## PS 18:0_20:4

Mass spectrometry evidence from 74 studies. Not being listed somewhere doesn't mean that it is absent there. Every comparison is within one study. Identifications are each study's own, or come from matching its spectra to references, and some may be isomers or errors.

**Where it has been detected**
- blood plasma (Homo sapiens); 9 studies
- liver (Mus musculus); 7 studies
- skeletal muscle (Bos taurus); 2 studies
- HEK293 cells (Homo sapiens); 2 studies
- iPSC-derived microglia (Homo sapiens); 2 studies
- PANC-1 cells (Homo sapiens); 2 studies
- MIA PaCa-2 cells (Homo sapiens); 2 studies
- Hep3B cells (Homo sapiens); 2 studies
- heart (Mus musculus); 2 studies
- brain (Mus musculus); 2 studies
- ear skin (Mus musculus); 2 studies
- lung (Mus musculus); 2 studies
- basal ganglia (Mus musculus); 2 studies
- cerebellum (Mus musculus); 2 studies
- cerebral cortex (Mus musculus); 2 studies
- hippocampus (Mus musculus); 2 studies
- hypothalamus (Mus musculus); 2 studies
- medulla (Mus musculus); 2 studies
- midbrain (Mus musculus); 2 studies
- olfactory bulb (Mus musculus); 2 studies
- pons (Mus musculus); 2 studies
- thalamus (Mus musculus); 2 studies
- cerebrum (Mus musculus); 2 studies
- right ventricle (Rattus norvegicus); 2 studies
- blood plasma (Rattus norvegicus); 2 studies
- skeletal muscle (Danio rerio); 1 study
- dried blood spots (Homo sapiens); 1 study
- blood serum (Homo sapiens); 1 study
- K562 cells (Homo sapiens); 1 study
- tongue (Homo sapiens); 1 study
- liver (Homo sapiens); 1 study
- subcutaneous adipose tissue (Homo sapiens); 1 study
- visceral adipose tissue (Homo sapiens); 1 study
- cerebrospinal fluid (Homo sapiens); 1 study
- MDA-MB-231 cells (Homo sapiens); 1 study
- fallopian tube epithelial cells (Homo sapiens); 1 study
- ovarian cancer cells (Homo sapiens); 1 study
- A375 cells (Homo sapiens); 1 study
- A549 cells (Homo sapiens); 1 study
- A549 cells (Homo sapiens with Rickettsia parkeri); 1 study
- hippocampus (Homo sapiens); 1 study
- HCT116 spheroids (Homo sapiens); 1 study
- HT-29 spheroids (Homo sapiens); 1 study
- aortic valve (Homo sapiens); 1 study
- U2OS cells (Homo sapiens); 1 study
- blood (Homo sapiens); 1 study
- HAP1 cells (Homo sapiens); 1 study
- RCC4 cells (Homo sapiens); 1 study
- dorsolateral prefrontal cortex (Homo sapiens); 1 study
- microglia (Homo sapiens); 1 study
- white adipose tissue (Homo sapiens); 1 study
- liver (Macaca fascicularis); 1 study
- blood serum (Macaca fascicularis); 1 study
- hepatic portal vein serum (Macaca fascicularis); 1 study
- brain (Mesocricetus auratus); 1 study
- C2C12 cells (Mus musculus); 1 study
- adrenal gland (Mus musculus); 1 study
- brown adipose tissue (Mus musculus); 1 study
- eye (Mus musculus); 1 study
- kidney (Mus musculus); 1 study
- skeletal muscle (Mus musculus); 1 study
- small intestine (Mus musculus); 1 study
- testis (Mus musculus); 1 study
- white adipose tissue (Mus musculus); 1 study
- retina (Mus musculus); 1 study
- spleen B cells (Mus musculus); 1 study
- lung airways (Mus musculus); 1 study
- cultured kidney cells (Mus musculus); 1 study
- lung (Mus musculus with Mycobacterium tuberculosis); 1 study
- adipose tissue (Mus musculus); 1 study
- colon mucosa (Mus musculus); 1 study
- liver tumor (Mus musculus); 1 study
- gastrocnemius muscle (Mus musculus); 1 study
- microglia (Mus musculus); 1 study
- spinal cord (Mus musculus); 1 study
- bone marrow-derived macrophages (Mus musculus); 1 study
- cortex (Mus musculus); 1 study
- blood serum (Rattus norvegicus); 1 study
- hippocampus (Rattus norvegicus); 1 study
- gastrocnemius muscle (Rattus norvegicus); 1 study
- heart (Rattus norvegicus); 1 study
- kidney (Rattus norvegicus); 1 study
- lung (Rattus norvegicus); 1 study
- liver (Rattus norvegicus); 1 study
- brown adipose tissue (Rattus norvegicus); 1 study
- white adipose tissue (Rattus norvegicus); 1 study

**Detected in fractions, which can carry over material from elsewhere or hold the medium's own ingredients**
- endothelial cells, extracellular vesicles (Mus musculus); 1 study
- heart, mitochondria (Mus musculus); 1 study

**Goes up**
- human A375 melanoma cells | vemurafenib-resistant vs parental | 2x (n=4)
- human iPSC-derived microglia-like cells (iMG) | GBA1 knockout vs wild type | 1.9x (n=3)

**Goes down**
- human A375 melanoma cells | ranolazine vs no ranolazine, in vemurafenib-resistant cells | 2.3x (n=4)
- adrenal gland of 8-10 week old male C57BL/6J mice | Fads2 knockout vs wild type | 6.6x (n=3)
- tricuspid aortic valve tissue from female patients with fibro-calcific aortic valve disease | calcific vs mildly diseased section | 1.7x (n=6)
- blood plasma from people | Wilson disease vs healthy | 3.7x (n=15)
- bone marrow-derived macrophages from mice | LPS plus IFNγ vs untreated | 2.3x (n=4)
- brain of 8-10 week old male C57BL/6J mice | Fads2 knockout vs wild type | 1.9x (n=3)
- brown adipose tissue of 8-10 week old male C57BL/6J mice | Fads2 knockout vs wild type | 4.3x (n=3)
- ear skin of 8-10 week old male C57BL/6J mice | Fads2 knockout vs wild type | 3.6x (n=3)
- eye of 8-10 week old male C57BL/6J mice | Fads2 knockout vs wild type | 3.5x (n=3)
- kidney of 8-10 week old male C57BL/6J mice | Fads2 knockout vs wild type | 2.5x (n=3)
- liver of 8-10 week old male C57BL/6J mice | Fads2 knockout vs wild type | 3.1x (n=3)
- liver of adult male mice | chronic 10% CCl4 vs olive oil control | 2.6x (n=6)
- liver of adult male mice | acute 5% CCl4 vs olive oil control | 2.4x (n=6)
- microdissected lung airways of adult male BALB/c mice | house dust mite sensitization vs saline, filtered air | 2.5x (n=8)
- skeletal muscle of 8-10 week old male C57BL/6J mice | Fads2 knockout vs wild type | 2.4x (n=3)
- small intestine of 8-10 week old male C57BL/6J mice | Fads2 knockout vs wild type | 6.2x (n=3)
- primary human subcutaneous white preadipocytes expanded in culture and differentiated into adipocytes | 3 days after induction of differentiation vs preadipocytes | 2x (n=3)
- testis of 8-10 week old male C57BL/6J mice | Fads2 knockout vs wild type | 2.7x (n=3)
- white adipose tissue of 8-10 week old male C57BL/6J mice | Fads2 knockout vs wild type | 3.8x (n=3)